Title: DnaJ-H, DnaJ homolog, isoform C, Drosophila melanogaster

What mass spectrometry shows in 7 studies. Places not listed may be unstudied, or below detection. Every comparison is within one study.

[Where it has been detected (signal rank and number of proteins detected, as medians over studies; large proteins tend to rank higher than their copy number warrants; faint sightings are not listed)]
  testis  no. 920 of 5700 (1 study)
  head  no. 2400 of 5300 (3 studies, 2000 to 2600)
  prepupa  no. 3600 of 6900 (1 study)

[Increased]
  indirect flight muscles of adult Drosophila melanogaster | salm knockdown vs wild type | 11-fold (n=2)

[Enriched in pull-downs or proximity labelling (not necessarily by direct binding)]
  streptavidin pull-downs from testes lysates of Drosophila expressing GFP nanobody-TurboID | Cmb:GFP with GFP nanobody-TurboID vs flies without Cmb:GFP | 3.3-fold (n=3)